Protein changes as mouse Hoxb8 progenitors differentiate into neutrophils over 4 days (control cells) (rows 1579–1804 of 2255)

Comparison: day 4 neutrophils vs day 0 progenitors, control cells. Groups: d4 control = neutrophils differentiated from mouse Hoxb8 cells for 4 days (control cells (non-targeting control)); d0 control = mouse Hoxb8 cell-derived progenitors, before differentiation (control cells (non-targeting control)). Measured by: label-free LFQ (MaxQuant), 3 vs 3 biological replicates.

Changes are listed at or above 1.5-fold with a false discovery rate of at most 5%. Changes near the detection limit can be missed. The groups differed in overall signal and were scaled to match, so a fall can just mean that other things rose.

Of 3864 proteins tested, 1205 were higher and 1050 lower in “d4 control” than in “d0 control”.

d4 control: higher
Phosphatidylinositol 4,5-bisphosphate 3-kinase catalytic subunit delta isoform (Pik3cd) [O35904]: 2.1x; IST1 homolog (Ist1) [Q9CX00]: 2.1x; Endoplasmic reticulum junction formation protein lunapark (Lnpk) [Q7TQ95]: 2.1x; Bcl-2-like protein 13 (Bcl2l13) [P59017]: 2.1x; Dolichyl-diphosphooligosaccharide--protein glycosyltransferase subunit MAGT1 (Magt1) [Q9CQY5]: 2.1x; Tumor necrosis factor alpha-induced protein 8 (Tnfaip8) [Q921Z5]: 2.1x; Alpha-actinin-4 (Actn4) [P57780]: 2.1x; Trafficking protein particle complex subunit 6B (Trappc6b) [Q9D289]: 2.1x; WASH complex subunit 5 (Washc5) [Q8C2E7]: 2.1x; Chondroitin sulfate N-acetylgalactosaminyltransferase 2 (Csgalnact2) [Q8C1F4]: 2.1x; Inactive phospholipase C-like protein 2 (Plcl2) [Q8K394]: 2.1x; TBC1 domain family member 2B (Tbc1d2b) [Q3U0J8]: 2.1x; Ras GTPase-activating-like protein IQGAP2 (Iqgap2) [Q3UQ44]: 2.1x.
Eukaryotic initiation factor 4A-II (Eif4a2) [P10630]: 2.1x; Secernin-3 (Scrn3) [Q3TMH2]: 2.1x; Uncharacterized protein KIAA2013 (Kiaa2013) [Q91X21]: 2.1x; Serine palmitoyltransferase 1 (Sptlc1) [O35704]: 2.1x; Trafficking protein particle complex subunit 4 (Trappc4) [Q9ES56]: 2.1x; Striatin-interacting protein 1 (Strip1) [Q8C079]: 2.1x; Bridging integrator 2 (Bin2) [D3Z6Q9]: 2.1x; UMP-CMP kinase (Cmpk1) [Q9DBP5]: 2.1x; Nurim (Nrm) [Q8VC65]: 2.1x; Guanine nucleotide-binding protein G(s) subunit alpha isoforms short (Gnas) [P63094]: 2.1x; Vesicle-trafficking protein SEC22b (Sec22b) [O08547]: 2.1x; Programmed cell death protein 6 (Pdcd6) [P12815]: 2.1x; Exopolyphosphatase PRUNE1 (Prune1) [Q8BIW1]: 2x.
Talin-1 (Tln1) [P26039]: 2x; Guanine nucleotide-exchange factor SEC12 (Preb) [Q9WUQ2]: 2x; Outer dense fiber protein 2 (Odf2) [A3KGV1]: 2x; Dedicator of cytokinesis protein 8 (Dock8) [Q8C147]: 2x; High mobility group protein B2 (Hmgb2) [P30681]: 2x; Alpha-enolase (Eno1) [P17182]: 2x; ADP-ribosylation factor 6 (Arf6) [P62331]: 2x; Protein diaphanous homolog 1 (Diaph1) [O08808]: 2x; Charged multivesicular body protein 1B1 (Chmp1b1/Chmp1b2) [Q99LU0]: 2x; Trafficking protein particle complex subunit 3 (Trappc3) [O55013]: 2x; Charged multivesicular body protein 1a (Chmp1a) [Q921W0]: 2x; Polyprenal reductase (Srd5a3) [Q9WUP4]: 2x; Fructose-bisphosphate aldolase A (Aldoa) [P05064]: 2x.
Cathepsin Z (Ctsz) [Q9WUU7]: 2x; Ceramide transfer protein (Cert1) [Q9EQG9]: 2x; Retinal rod rhodopsin-sensitive cGMP 3',5'-cyclic phosphodiesterase subunit delta (Pde6d) [O55057]: 2x; Echinoderm microtubule-associated protein-like 3 (Eml3) [Q8VC03]: 2x; E3 ubiquitin-protein ligase DTX3L (Dtx3l) [Q3UIR3]: 2x; Cytosolic non-specific dipeptidase (Cndp2) [Q9D1A2]: 2x; Vesicle-associated membrane protein 3 (Vamp3) [P63024]: 2x; RNA-binding motif, single-stranded-interacting protein 1 (Rbms1) [Q91W59]: 2x; Transmembrane emp24 domain-containing protein 9 (Tmed9) [Q99KF1]: 2x; Na(+)/H(+) exchange regulatory cofactor NHE-RF1 (Nherf1) [P70441]: 2x; Nuclease EXOG, mitochondrial (Exog) [Q8C163]: 2x; Hydroxyacylglutathione hydrolase, mitochondrial (Hagh) [Q99KB8]: 2x; Volume-regulated anion channel subunit LRRC8D (Lrrc8d) [Q8BGR2]: 2x.
GIT ArfGAP 2 (Git2) [E9PVA6]: 2x; Sorting nexin-18 (Snx18) [Q91ZR2]: 2x; Intersectin-2 (Itsn2) [Q9Z0R6]: 2x; Phosphopentomutase (Pgm2) [Q7TSV4]: 2x; GTPase KRas (Kras) [P32883]: 2x; WASH complex subunit 4 (Washc4) [Q3UMB9]: 2x; Serine/threonine-protein kinase 24 (Stk24) [Q99KH8]: 2x; Transmembrane protein C16orf54 homolog (Q8C708): 2x; Lysosomal acid glucosylceramidase (Gba1) [P17439]: 2x; 14-3-3 protein zeta/delta (Ywhaz) [P63101]: 2x; Transmembrane emp24 domain-containing protein 10 (Tmed10) [Q9D1D4]: 2x; Iron-sulfur cluster assembly enzyme ISCU (Iscu) [Q9D7P6]: 2x; Coronin-7 (Coro7) [Q9D2V7]: 2x.
Arf-GAP with coiled-coil, ANK repeat and PH domain-containing protein 1 (Acap1) [Q8K2H4]: 2x; Dolichol-phosphate mannosyltransferase subunit 1 (Dpm1) [O70152]: 2x; Factor VII-activating protease (Habp2) [Q8K0D2]: 2x; Mitochondrial chaperone BCS1 (Bcs1l) [Q9CZP5]: 2x; Engulfment and cell motility protein 2 (Elmo2) [Q8BHL5]: 2x; Isocitrate dehydrogenase [NADP] cytoplasmic (Idh1) [O88844]: 2x; Translocating chain-associated membrane protein 1 (Tram1) [Q91V04]: 2x; Ribosomal protein S6 kinase alpha-4 (Rps6ka4) [Q9Z2B9]: 2x; TSC22 domain family protein 4 (Tsc22d4) [Q9EQN3]: 2x; Glutamate dehydrogenase 1, mitochondrial (Glud1) [P26443]: 2x; Diphosphomevalonate decarboxylase (Mvd) [Q99JF5]: 2x; Transcription factor p65 (Rela) [Q04207]: 2x; Charged multivesicular body protein 4b (Chmp4b) [Q9D8B3]: 2x.
Ras-related protein Rap-1A (Rap1a) [P62835]: 2x; Major facilitator superfamily domain-containing protein 10 (Mfsd10) [Q9D2V8]: 2x; Vacuolar protein sorting-associated protein 11 homolog (Vps11) [Q91W86]: 2x; Erlin-1 (Erlin1) [Q91X78]: 2x; E3 ubiquitin-protein ligase MYCBP2 (Mycbp2) [Q7TPH6]: 2x; Signal peptidase complex subunit 2 (Spcs2) [Q9CYN2]: 1.9x; Inactive hydroxysteroid dehydrogenase-like protein 1 (Hsdl1) [Q8BTX9]: 1.9x; Fatty acyl-CoA reductase 1 (Far1) [Q922J9]: 1.9x; Synaptobrevin homolog YKT6 (Ykt6) [Q9CQW1]: 1.9x; Protein BRICK1 (Brk1) [Q91VR8]: 1.9x; Dynactin subunit 4 (Dctn4) [Q8CBY8]: 1.9x; [Pyruvate dehydrogenase (acetyl-transferring)] kinase isozyme 3, mitochondrial (Pdk3) [Q922H2]: 1.9x; Bifunctional coenzyme A synthase (Coasy) [Q9DBL7]: 1.9x.
[F-actin]-monooxygenase MICAL1 (Mical1) [Q8VDP3]: 1.9x; ADP-ribosylation factor-binding protein GGA1 (Gga1) [Q8R0H9]: 1.9x; Kinesin-1 heavy chain (Kif5b) [Q61768]: 1.9x; Suppressor of tumorigenicity 14 protein homolog (St14) [P56677]: 1.9x; Probable E3 ubiquitin-protein ligase HERC4 (Herc4) [Q6PAV2]: 1.9x; Regulator of microtubule dynamics protein 1 (Rmdn1) [Q9DCV4]: 1.9x; AMP deaminase 2 (Ampd2) [Q9DBT5]: 1.9x; NAD-dependent protein deacetylase sirtuin-7 (Sirt7) [Q8BKJ9]: 1.9x; 3-phosphoinositide-dependent protein kinase 1 (Pdpk1) [Q9Z2A0]: 1.9x; Farnesyl pyrophosphate synthase (Fdps) [Q920E5]: 1.9x; Integral membrane protein 2B (Itm2b) [O89051]: 1.9x; AP-1 complex subunit beta-1 (Ap1b1) [O35643]: 1.9x; Exocyst complex component 7 (Exoc7) [O35250]: 1.9x.
NF-kappa-B essential modulator (Ikbkg) [O88522]: 1.9x; Vacuolar protein sorting-associated protein 35 (Vps35) [Q9EQH3]: 1.9x; Putative divalent cation/proton antiporter TMEM165 (Tmem165) [P52875]: 1.9x; Chloride intracellular channel protein 1 (Clic1) [Q9Z1Q5]: 1.9x; Phosphatidylinositol 4-kinase alpha (Pi4ka) [E9Q3L2]: 1.9x; Coronin-1C (Coro1c) [Q9WUM4]: 1.9x; Endoplasmic reticulum mannosyl-oligosaccharide 1,2-alpha-mannosidase (Man1b1) [A2AJ15]: 1.9x; Alpha-N-acetylglucosaminidase (Naglu) [O88325]: 1.9x; Complement component C1q receptor (Cd93) [O89103]: 1.9x.

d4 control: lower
mRNA-decapping enzyme 1A (Dcp1a) [Q91YD3]: 1.8x; Protein canopy homolog 3 (Cnpy3) [Q9DAU1]: 1.8x; Exosome complex component RRP41 (Exosc4) [Q921I9]: 1.8x; Histone-binding protein RBBP4 (Rbbp4) [Q60972]: 1.8x; DNA-directed RNA polymerase II subunit RPB3 (Polr2c) [P97760]: 1.8x; DNA replication licensing factor MCM4 (Mcm4) [P49717]: 1.8x; CUGBP Elav-like family member 1 (Celf1) [P28659]: 1.8x; Ubiquitin-like protein 5 (Ubl5) [Q9EPV8]: 1.8x; ADP-ribosylation factor-like protein 6-interacting protein 1 (Arl6ip1) [Q9JKW0]: 1.8x; Heterogeneous nuclear ribonucleoprotein A0 (Hnrnpa0) [Q9CX86]: 1.8x; T-complex protein 1 subunit gamma (Cct3) [P80318]: 1.8x; Mesencephalic astrocyte-derived neurotrophic factor (Manf) [Q9CXI5]: 1.8x; F-box-like/WD repeat-containing protein TBL1X (Tbl1x) [Q9QXE7]: 1.8x; Small ribosomal subunit protein mS34 (Mrps34) [Q9JIK9]: 1.8x.
Acyl-CoA (8-3)-desaturase (Fads1) [Q920L1]: 1.8x; Structural maintenance of chromosomes protein 6 (Smc6) [Q924W5]: 1.8x; Pinin (Pnn) [O35691]: 1.8x; Eukaryotic translation initiation factor 3 subunit C (Eif3c) [Q8R1B4]: 1.8x; RNA-binding protein FUS (Fus) [P56959]: 1.8x; Eukaryotic translation elongation factor 1 epsilon-1 (Eef1e1) [Q9D1M4]: 1.8x; Large ribosomal subunit protein uL15 (Rpl27a) [P14115]: 1.8x; THO complex subunit 1 (Thoc1) [Q8R3N6]: 1.8x; T-complex protein 1 subunit zeta (Cct6a) [P80317]: 1.8x; Large ribosomal subunit protein uL16 (Rpl10/Rpl10l) [Q6ZWV3]: 1.8x; Transcriptional repressor protein YY1 (Yy1) [Q00899]: 1.8x; N-alpha-acetyltransferase 20 (Naa20) [P61600]: 1.8x; High mobility group nucleosome-binding domain-containing protein 5 (Hmgn5) [Q9JL35]: 1.8x; Tubulin--tyrosine ligase-like protein 12 (Ttll12) [Q3UDE2]: 1.8x.
Large ribosomal subunit protein mL37 (Mrpl37) [Q921S7]: 1.8x; Eukaryotic translation initiation factor 1 (Eif1/Eif1b) [P48024]: 1.8x; Eukaryotic translation initiation factor 6 (Eif6) [O55135]: 1.8x; Anamorsin (Ciapin1) [Q8WTY4]: 1.8x; Tyrosine--tRNA ligase, cytoplasmic (Yars1) [Q91WQ3]: 1.8x; Pre-mRNA-splicing factor ISY1 homolog (Isy1) [Q69ZQ2]: 1.8x; Argininosuccinate synthase (Ass1) [P16460]: 1.8x; Translationally-controlled tumor protein (Tpt1) [P63028]: 1.8x; Aldo-keto reductase family 1 member B1 (Akr1b1) [P45376]: 1.8x; BUB3-interacting and GLEBS motif-containing protein ZNF207 (Znf207) [Q9JMD0]: 1.7x; NADH dehydrogenase [ubiquinone] flavoprotein 1, mitochondrial (Ndufv1) [Q91YT0]: 1.7x; NFU1 iron-sulfur cluster scaffold homolog, mitochondrial (Nfu1) [Q9QZ23]: 1.7x; Septin-11 (Septin11) [Q8C1B7]: 1.7x; Tyrosine--tRNA ligase, mitochondrial (Yars2) [Q8BYL4]: 1.7x.
DNA replication complex GINS protein PSF3 (Gins3) [Q9CY94]: 1.7x; RNA-binding protein with serine-rich domain 1 (Rnps1) [Q99M28]: 1.7x; Tensin-3 (Tns3) [Q5SSZ5]: 1.7x; Large ribosomal subunit protein eL42 (Rpl36a) [P83882]: 1.7x; Polymerase delta-interacting protein 3 (Poldip3) [Q8BG81]: 1.7x; Signal recognition particle 19 kDa protein (Srp19) [G5E8T3]: 1.7x; RuvB-like 2 (Ruvbl2) [Q9WTM5]: 1.7x; THO complex subunit 7 homolog (Thoc7) [Q7TMY4]: 1.7x; Protein SON (Son) [Q9QX47]: 1.7x; BolA-like protein 2 (Bola2) [Q8BGS2]: 1.7x; Mitotic spindle assembly checkpoint protein MAD2A (Mad2l1) [Q9Z1B5]: 1.7x; SWI/SNF-related matrix-associated actin-dependent regulator of chromatin subfamily A containing DEAD/H box 1 (Smarcad1) [Q04692]: 1.7x; Nitric oxide-associated protein 1 (Noa1) [Q9JJG9]: 1.7x; COP9 signalosome complex subunit 8 (Cops8) [Q8VBV7]: 1.7x.
Arginine and glutamate-rich protein 1 (Arglu1) [Q3UL36]: 1.7x; Ubiquitin-associated protein 2-like (Ubap2l) [Q80X50]: 1.7x; Transcription and mRNA export factor ENY2 (Eny2) [Q9JIX0]: 1.7x; Eukaryotic translation initiation factor 3 subunit H (Eif3h) [Q91WK2]: 1.7x; Chromobox protein homolog 1 (Cbx1) [P83917]: 1.7x; Guanine nucleotide-binding protein-like 1 (Gnl1) [P36916]: 1.7x; Porphobilinogen deaminase (Hmbs) [P22907]: 1.7x; Large ribosomal subunit protein uL30 (Rpl7) [P14148]: 1.7x; AT-rich interactive domain-containing protein 1A (Arid1a) [A2BH40]: 1.7x; Small ribosomal subunit protein eS8 (Rps8) [P62242]: 1.7x; Mediator of RNA polymerase II transcription subunit 24 (Med24) [Q99K74]: 1.7x; Cleavage stimulation factor subunit 1 (Cstf1) [Q99LC2]: 1.7x; Aurora kinase A (Aurka) [P97477]: 1.7x; Large ribosomal subunit protein eL22 (Rpl22) [P67984]: 1.7x.
Large ribosomal subunit protein mL38 (Mrpl38) [Q8K2M0]: 1.7x; FAS-associated factor 1 (Faf1) [P54731]: 1.7x; Phosphoribosylformylglycinamidine synthase (Pfas) [Q5SUR0]: 1.7x; Centromere protein V (Cenpv) [Q9CXS4]: 1.7x; DNA-directed RNA polymerase II subunit RPB11 (Polr2j) [O08740]: 1.7x; Ubiquitin-conjugating enzyme E2 G1 (Ube2g1) [P62254]: 1.7x; DNA replication licensing factor MCM6 (Mcm6) [P97311]: 1.7x; UV excision repair protein RAD23 homolog B (Rad23b) [P54728]: 1.7x; Aflatoxin B1 aldehyde reductase member 2 (Akr7a2) [Q8CG76]: 1.7x; MLV-related proviral Env polyprotein (P10404): 1.7x; RNA polymerase-associated protein LEO1 (Leo1) [Q5XJE5]: 1.7x; Nuclear pore complex protein Nup214 (Nup214) [Q80U93]: 1.7x; Valine--tRNA ligase (Vars1) [Q9Z1Q9]: 1.7x; RNA-binding protein 27 (Rbm27) [Q5SFM8]: 1.7x.
Prefoldin subunit 6 (Pfdn6) [Q03958]: 1.7x; CLIP-associating protein 1 (Clasp1) [Q80TV8]: 1.7x; Glutaredoxin-3 (Glrx3) [Q9CQM9]: 1.7x; Double-strand break repair protein MRE11 (Mre11) [Q61216]: 1.7x; Mitotic checkpoint protein BUB3 (Bub3) [Q9WVA3]: 1.7x; Ankyrin repeat and KH domain containing 1 (Ankhd1) [E9Q1M6]: 1.7x; 2-oxoisovalerate dehydrogenase subunit alpha, mitochondrial (Bckdha) [P50136]: 1.7x; Recombining binding protein suppressor of hairless (Rbpj) [P31266]: 1.7x; E3 ubiquitin-protein ligase HUWE1 (Huwe1) [Q7TMY8]: 1.7x; SUMO-conjugating enzyme UBC9 (Ube2i) [P63280]: 1.7x; DNA topoisomerase 1 (Top1) [Q04750]: 1.7x; Eukaryotic translation initiation factor 3 subunit L (Eif3l) [Q8QZY1]: 1.7x; Small ribosomal subunit protein uS5m (Mrps5) [Q99N87]: 1.7x; PC4 and SFRS1-interacting protein (Psip1) [Q99JF8]: 1.7x.
Eukaryotic translation initiation factor 5B (Eif5b) [Q05D44]: 1.7x; Peptidyl-prolyl cis-trans isomerase-like 3 (Ppil3) [Q9D6L8]: 1.7x; U2 snRNP-associated SURP motif-containing protein (U2surp) [Q6NV83]: 1.7x; Small ribosomal subunit protein mS23 (Mrps23) [Q8VE22]: 1.7x; Actin-like protein 6A (Actl6a) [Q9Z2N8]: 1.7x; N-acetyltaurine hydrolase (Pter) [Q60866]: 1.7x; Eukaryotic translation initiation factor 3 subunit D (Eif3d) [O70194]: 1.7x; Splicing factor 3A subunit 1 (Sf3a1) [Q8K4Z5]: 1.7x; Galectin-1 (Lgals1) [P16045]: 1.7x; Nitric oxide synthase-interacting protein (Nosip) [Q9D6T0]: 1.7x; Protein disulfide-isomerase A4 (Pdia4) [P08003]: 1.7x; tRNA-splicing endonuclease subunit Sen34 (Tsen34) [Q8BMZ5]: 1.7x; Far upstream element-binding protein 2 (Khsrp) [Q3U0V1]: 1.7x; Rho GTPase-activating protein 18 (Arhgap18) [Q8K0Q5]: 1.7x.
CDK5 regulatory subunit-associated protein 3 (Cdk5rap3) [Q99LM2]: 1.7x.